== Proximity partners of the coxsackievirus and adenovirus receptor (CAR) in human 16HBE bronchial epithelial cells ==

The coxsackievirus and adenovirus receptor (CAR) is a transmembrane adhesion protein of epithelial cell–cell junctions. It helps keep junctions stable and lets immune cells cross the epithelium. To map the proteins near CAR, human 16HBE bronchial epithelial cells whose own CAR had been removed by CRISPR were made to express CAR fused to the biotin ligase BirA. After a short biotin pulse, biotinylated proteins were pulled down with streptavidin and compared with pull-downs from cells carrying a control construct.

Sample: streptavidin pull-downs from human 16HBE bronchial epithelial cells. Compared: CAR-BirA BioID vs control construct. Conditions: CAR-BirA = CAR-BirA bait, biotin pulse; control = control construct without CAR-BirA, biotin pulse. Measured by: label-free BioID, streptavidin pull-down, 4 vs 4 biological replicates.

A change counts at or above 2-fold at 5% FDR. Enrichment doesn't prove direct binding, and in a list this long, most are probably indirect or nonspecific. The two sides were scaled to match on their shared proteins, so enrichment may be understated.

Of 1168 proteins compared, 375 were enriched.

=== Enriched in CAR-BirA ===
MYO6: 6200×, 4/4 agree; CTTN: 3800×, 4/4 agree; SNX9: 3200×, 4/4 agree; AFDN: 2900×, 4/4 agree; CTNND1: 2500×, 4/4 agree; STK10: 2200×, 4/4 agree; TJP2: 1800×, 4/4 agree; SPTBN1: 1300×, 4/4 agree; TJP1: 920×, 4/4 agree; SLK: 800×, 4/4 agree; STIM1: 660×, 4/4 agree; SLC4A7: 590×, 4/4 agree; TNKS1BP1: 580×, 4/4 agree; DLG1: 530×, 4/4 agree; EPB41L1: 480×, 4/4 agree; SPTAN1: 440×, 4/4 agree; ITGB1: 440×, 4/4 agree; PPFIA1: 430×, 4/4 agree; EHD1: 310×, 4/4 agree; SPAG9: 300×, 4/4 agree.
MPRIP: 280×, 4/4 agree; MAGI3: 260×, 4/4 agree; PAK2: 230×, 4/4 agree; EPB41L2: 220×, 4/4 agree; RALGAPB: 220×, 4/4 agree; AHNAK2: 200×, 4/4 agree; HLA-A: 190×, 4/4 agree; SEPTIN2: 190×, 4/4 agree; SEC22B: 190×, 4/4 agree; TMPO: 180×, 4/4 agree; SEPTIN7: 160×, 4/4 agree; ARHGAP1: 160×, 4/4 agree; SLC12A2: 150×, 4/4 agree; CAVIN1: 140×, 4/4 agree; CLINT1: 140×, 4/4 agree; SNX3: 140×, 4/4 agree; DOCK7: 140×, 4/4 agree; TAGLN2: 140×, 4/4 agree; PPP1CA: 130×, 4/4 agree; ATP2B1: 130×, 4/4 agree.
SLC12A7: 130×, 4/4 agree; MAP4K4: 130×, 4/4 agree; BAIAP2L1: 120×, 4/4 agree; RAI14: 120×, 4/4 agree; YES1: 110×, 4/4 agree; MYO18A: 100×, 4/4 agree; SEC23B: 98×, 4/4 agree; AHCYL1: 92×, 4/4 agree; SRPRA: 86×, 4/4 agree; AHNAK: 85×, 4/4 agree; MYOF: 72×, 4/4 agree; ADAM9: 70×, 4/4 agree; SEPTIN9: 70×, 4/4 agree; LPP: 65×, 4/4 agree; EIF4B: 63×, 4/4 agree; NIBAN1: 60×, 4/4 agree; TXN: 60×, 4/4 agree; RAB11FIP1: 59×, 4/4 agree; CAR_TurboID: 59×, 4/4 agree; SLC3A2: 58×, 4/4 agree.
SIPA1L3: 56×, 4/4 agree; FRMD4B: 56×, 4/4 agree; LMNB1: 55×, 4/4 agree; ITGA2: 54×, 4/4 agree; STX7: 50×, 4/4 agree; SNTB2: 48×, 4/4 agree; CTNNA1: 48×, 4/4 agree; EIF4G2: 48×, 4/4 agree; EPHA2: 47×, 4/4 agree; TES: 44×, 4/4 agree; PLEK2: 43×, 4/4 agree; HSPA1B/HSPA1A: 41×, 4/4 agree; CALD1: 40×, 4/4 agree; CDC42BPB: 39×, 4/4 agree; CAPZB: 33×, 4/4 agree; EZR: 31×, 4/4 agree; IGF1R: 31×, 4/4 agree; SNX1: 27×, 4/4 agree; SCYL2: 26×, 4/4 agree; NISCH: 25×, 4/4 agree.
CAPZA2: 23×, 4/4 agree; AGAP1: 23×, 4/4 agree; GBF1: 22×, 4/4 agree; MACF1: 21×, 4/4 agree; SRPRB: 21×, 4/4 agree; ATP13A1: 21×, 4/4 agree; RRBP1: 21×, 4/4 agree; COPB1: 20×, 4/4 agree; ACBD3: 19×, 4/4 agree; SEC24A: 19×, 4/4 agree; SEC23A: 19×, 4/4 agree; LASP1: 18×, 4/4 agree; SERBP1: 18×, 4/4 agree; GSPT1: 16×, 4/4 agree; CTNNB1: 15×, 4/4 agree; ZDHHC5: 15×, 4/4 agree; IQGAP1: 15×, 4/4 agree; MSN: 15×, 4/4 agree; BAIAP2: 14×, 4/4 agree; ANXA1: 14×, 4/4 agree.
ZMAT2: 14×, 4/4 agree; KIRREL1: 14×, 4/4 agree; SRC: 13×, 4/4 agree; PDLIM5: 13×, 4/4 agree; ERBIN: 13×, 4/4 agree; CCDC88A: 13×, 4/4 agree; CMTR1: 13×, 4/4 agree; LIMD1: 12×, 4/4 agree; RABGAP1: 12×, 4/4 agree; PAICS: 12×, 4/4 agree; PICALM: 12×, 4/4 agree; IQSEC1: 12×, 4/4 agree; MTMR10: 12×, 4/4 agree; TLN1: 12×, 4/4 agree; STOM: 12×, 4/4 agree; LMO7: 12×, 4/4 agree; SNX2: 11×, 4/4 agree; PLEKHA7: 11×, 4/4 agree; CSNK1A1: 11×, 4/4 agree; RAB3GAP1: 11×, 4/4 agree.
SEC16A: 11×, 4/4 agree; LYPLA2: 11×, 4/4 agree; ESYT1: 10×, 4/4 agree; ADD1: 9.8×, 4/4 agree; THBS1: 9.6×, 4/4 agree; SLC2A1: 9.6×, 4/4 agree; EHD4: 9.4×, 4/4 agree; HNRNPA1: 9.3×, 4/4 agree; ACSL4: 9×, 4/4 agree; LBR: 9×, 4/4 agree; CRYBG1: 8.6×, 4/4 agree; PKN2: 8.4×, 4/4 agree; PRKAA1: 8.4×, 4/4 agree; CHMP4B: 8.3×, 4/4 agree; TNS3: 8.2×, 4/4 agree; DHX38: 8.1×, 4/4 agree; CNN3: 8.1×, 4/4 agree; SEC24C: 8×, 4/4 agree; PLEKHG3: 8×, 4/4 agree; CHMP2B: 8×, 4/4 agree.
PALS1: 7.8×, 4/4 agree; GIGYF2: 7.7×, 4/4 agree; XAB2: 7.6×, 4/4 agree; LRBA: 7.6×, 4/4 agree; ATXN2L: 7.2×, 4/4 agree; UPF1: 7.2×, 4/4 agree; UBAP2L: 7.1×, 4/4 agree; RAB34: 7×, 4/4 agree; TCERG1: 6.9×, 4/4 agree; NUDC: 6.8×, 4/4 agree; TRIOBP: 6.8×, 4/4 agree; PKP4: 6.6×, 4/4 agree; PKP3: 6.5×, 4/4 agree; WASL: 6.5×, 4/4 agree; RDX: 6.4×, 4/4 agree; TP53BP2: 6.3×, 4/4 agree; FARP1: 6.1×, 4/4 agree; UNC5B: 6.1×, 4/4 agree; CORO1C: 6×, 4/4 agree; PRKCI: 5.9×, 4/4 agree.
ABCB1/ABCB4: 5.9×, 4/4 agree; PSMC1: 5.8×, 4/4 agree; PPFIBP1: 5.8×, 4/4 agree; SCFD1: 5.8×, 4/4 agree; ARF6: 5.7×, 4/4 agree; PSMC5: 5.6×, 4/4 agree; LLGL1: 5.5×, 4/4 agree; WIPI2: 5.3×, 4/4 agree; PTPN12: 5.3×, 4/4 agree; STT3A: 5.3×, 4/4 agree; KIF5B: 5.2×, 4/4 agree; CCDC47: 5.2×, 4/4 agree; RAB13: 5.2×, 4/4 agree; RASA3: 5.2×, 4/4 agree; PRPF6: 5.1×, 4/4 agree; UACA: 5.1×, 4/4 agree; RAF1: 4.9×, 4/4 agree; TGM2: 4.8×, 4/4 agree; PACS1: 4.7×, 4/4 agree; RCC2: 4.7×, 4/4 agree.
NUP153: 4.6×, 4/4 agree; PATL1: 4.6×, 4/4 agree; ITPR3: 4.6×, 4/4 agree; PI4K2A: 4.6×, 4/4 agree; PTPN1: 4.5×, 4/4 agree; STK38: 4.5×, 4/4 agree; ARHGAP35: 4.5×, 4/4 agree; MYL1/MYL3: 4.5×, 4/4 agree; SPTLC1: 4.4×, 4/4 agree; SORBS2: 4.4×, 4/4 agree; PSMC4: 4.2×, 4/4 agree; CAPZA1: 4.2×, 4/4 agree; ESYT2: 4.2×, 4/4 agree; RAB33B/RAB33A: 4.2×, 4/4 agree; FLNA: 4.1×, 4/4 agree; VCP: 4×, 4/4 agree; LAMB3: 4×, 4/4 agree; MYO1E: 3.9×, 4/4 agree; EIF4G1: 3.9×, 4/4 agree; CSDE1: 3.8×, 4/4 agree.
ANXA2/ANXA2P2: 3.7×, 4/4 agree; PSMC2: 3.7×, 4/4 agree; CNN2: 3.6×, 4/4 agree; RER1: 3.5×, 4/4 agree; MARK2: 3.5×, 4/4 agree; SF3B3: 3.5×, 4/4 agree; SF1: 3.5×, 4/4 agree; PSMD2: 3.3×, 4/4 agree; GSN: 3.3×, 4/4 agree; CACYBP: 3.2×, 4/4 agree; GNAI2: 3.2×, 4/4 agree; PSMC6: 3.2×, 4/4 agree; ORMDL1/ORMDL2: 3.2×, 4/4 agree; CNBP: 3.2×, 4/4 agree; HSPA5: 3.1×, 4/4 agree; ABCC5: 3.1×, 4/4 agree; HNRNPK: 3.1×, 4/4 agree; CLIC1: 2.9×, 4/4 agree; NONO: 2.9×, 4/4 agree; POM121/POM121C: 2.9×, 4/4 agree.
ARCN1: 2.9×, 4/4 agree; DHCR7: 2.9×, 4/4 agree; RAB14: 2.8×, 4/4 agree; YTHDF3/YTHDF1: 2.8×, 4/4 agree; FUS: 2.8×, 4/4 agree; CCT8: 2.8×, 4/4 agree; PFDN2: 2.8×, 4/4 agree; PLA2G4A: 2.7×, 4/4 agree; CBX3: 2.7×, 4/4 agree; ATP1A1: 2.7×, 4/4 agree; EXOC4: 2.7×, 4/4 agree; COPZ1: 2.6×, 4/4 agree; MYH9: 2.6×, 4/4 agree; PA2G4: 2.5×, 4/4 agree; TFRC: 2.5×, 4/4 agree; TSG101: 2.5×, 4/4 agree; TUBB2B: 2.4×, 4/4 agree; ARHGDIA: 2.4×, 4/4 agree; EIF3C/EIF3CL: 2.3×, 4/4 agree; SNX17: 2.3×, 4/4 agree.
PPP2R2A: 2.3×, 4/4 agree; HSPA8: 2.3×, 4/4 agree; SFPQ: 2.3×, 4/4 agree; USP9X/USP9Y: 2.3×, 4/4 agree; STRAP: 2.2×, 4/4 agree; CDK17: 2.1×, 4/4 agree; HGS: 2.1×, 4/4 agree; KPNB1: 2.1×, 4/4 agree; RPS27A: 2×, 4/4 agree; COG3: 2×, 4/4 agree; VANGL1: 2×, 4/4 agree.

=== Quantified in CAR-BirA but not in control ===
PACSIN2: 4/4 replicates; PTPN13: 4/4 replicates; ITGB6: 4/4 replicates; ITGA3: 4/4 replicates; NF2: 4/4 replicates; EPS8: 4/4 replicates; TACSTD2: 4/4 replicates; JPT2: 4/4 replicates; SNAP23: 4/4 replicates; TPD52L2: 4/4 replicates; SCAMP1: 4/4 replicates; CEMIP2: 4/4 replicates; PLCB3: 4/4 replicates; SYAP1: 4/4 replicates; SYNRG: 4/4 replicates; ARHGAP12: 4/4 replicates; SEC24B: 4/4 replicates; LLGL2: 4/4 replicates; SLC38A2: 4/4 replicates; YKT6: 4/4 replicates; EPS15L1: 4/4 replicates; PODXL: 4/4 replicates; SLC29A1: 4/4 replicates; ARFGAP1: 4/4 replicates; YAP1: 4/4 replicates; CDV3: 4/4 replicates; EPB41L5: 4/4 replicates; VAMP3/VAMP2: 4/4 replicates; ZC3HAV1: 4/4 replicates; LAMTOR2: 4/4 replicates.
MINK1: 4/4 replicates; ABI1: 4/4 replicates; ECE1: 4/4 replicates; EHBP1: 4/4 replicates; COL17A1: 4/4 replicates; PHACTR4: 4/4 replicates; ATP7A: 4/4 replicates; TTC17: 4/4 replicates; OCLN: 4/4 replicates; MAP4: 4/4 replicates; SET/SETSIP: 4/4 replicates; CANX: 4/4 replicates; TBC1D2: 4/4 replicates; PCDH1: 4/4 replicates; NHSL3: 4/4 replicates; TOR1AIP1: 4/4 replicates; LRP2: 4/4 replicates; EHD2: 4/4 replicates; ARFIP1: 4/4 replicates; TAF15: 4/4 replicates; NMT2: 4/4 replicates; FERMT2: 4/4 replicates; SLC12A4: 4/4 replicates; EPB41L4B: 4/4 replicates; TRAPPC11: 4/4 replicates; CD151: 4/4 replicates; PLEKHA5: 4/4 replicates; SLC1A5: 4/4 replicates; CYB5A: 4/4 replicates; RAB23: 4/4 replicates.
GOLGB1: 4/4 replicates; NDC1: 4/4 replicates; MBOAT7: 4/4 replicates; GAPVD1: 4/4 replicates; SLC26A2: 4/4 replicates; STAMBPL1: 4/4 replicates; APBB2: 4/4 replicates; RELL1: 4/4 replicates; SRGAP2/SRGAP2B/SRGAP2C: 4/4 replicates; PLXNA1: 4/4 replicates; DST: 4/4 replicates; PEAK1: 4/4 replicates; TACC1: 4/4 replicates; RAPH1: 4/4 replicates; SEC23IP: 4/4 replicates; GANAB: 4/4 replicates; NCK1: 4/4 replicates; ADD3: 4/4 replicates; GPAA1: 4/4 replicates; OSBPL11: 4/4 replicates; CTDSP2: 4/4 replicates; NBEAL1: 4/4 replicates; ABL2: 4/4 replicates; TBC1D10A: 4/4 replicates; ITGAV: 4/4 replicates; PDLIM1: 4/4 replicates; PLCH1: 4/4 replicates; TSC22D1/TSC22D2: 4/4 replicates; TANC1: 4/4 replicates; ACBD5: 4/4 replicates.
OSBPL8: 4/4 replicates; PPL: 4/4 replicates; SNAP29: 4/4 replicates; CARMIL1: 4/4 replicates; PXN: 4/4 replicates; MAP1B: 4/4 replicates; EFHD2: 4/4 replicates; INF2: 4/4 replicates; GOLGA4: 4/4 replicates; RALGAPA1: 4/4 replicates; LNPEP: 4/4 replicates; LSG1: 4/4 replicates; EDC3: 4/4 replicates; USP6NL: 4/4 replicates; AKAP10: 4/4 replicates; SEPTIN10: 4/4 replicates; STXBP5: 4/4 replicates; MTMR1: 4/4 replicates; DENND4C: 4/4 replicates; EFNB2: 4/4 replicates; STXBP3: 4/4 replicates; DDX42: 4/4 replicates; RNF121: 4/4 replicates; CISD2: 4/4 replicates; STX5: 4/4 replicates; PDZD11: 4/4 replicates; MAPKAP1: 4/4 replicates; NOTCH2: 4/4 replicates; ABR: 4/4 replicates; PI4K2B: 4/4 replicates.
FER: 4/4 replicates; CDC42BPG: 4/4 replicates; RALGAPA2: 4/4 replicates; ABLIM1: 4/4 replicates.

The most enriched proteins belong to cell–cell junctions and the cortical cytoskeleton beneath them. Examples are the tight-junction scaffolds ZO-1 and ZO-2 (TJP1, TJP2), afadin, p120 catenin (CTNND1), the PDZ proteins MAGI3 and DLG1, non-erythroid spectrins, band 4.1-like proteins and cortactin. Proximity labelling marks proteins that sit near the bait, so these are neighbours of CAR and not necessarily direct binding partners.